# SAUSA300_0997 UPF0223 protein SAUSA300_0997 in Staphylococcus aureus [Q2FHY3]

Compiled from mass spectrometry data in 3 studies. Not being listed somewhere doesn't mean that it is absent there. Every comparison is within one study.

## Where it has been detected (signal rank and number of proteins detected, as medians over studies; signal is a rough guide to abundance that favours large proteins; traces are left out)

cultured cells  #890 of 1900 (3 studies, 540 to 1300)

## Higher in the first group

16 h vs 3 h of growth [cells of Staphylococcus aureus USA300 LAC grown in TSB]: 1.8-fold (n=4)
6 h vs 3 h of growth [secreted proteins from Staphylococcus aureus USA300 LAC cultures grown in TSB]: 1.7-fold (n=4)
16 h vs 3 h of growth [secreted proteins from Staphylococcus aureus USA300 LAC cultures grown in TSB]: 2.6-fold (n=4)

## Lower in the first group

6 µM L15 (5 h) vs DMSO [Staphylococcus aureus USA300 Lac (JE2) cells]: 5.2-fold (n=4)
growth on bovine serum vs growth on BHI [Staphylococcus aureus JE2 (MRSA) cultures grown on agar]: 4.2-fold (n=5)
growth in milk vs growth on BHI [Staphylococcus aureus JE2 (MRSA) cultures grown on agar]: 6-fold (n=5)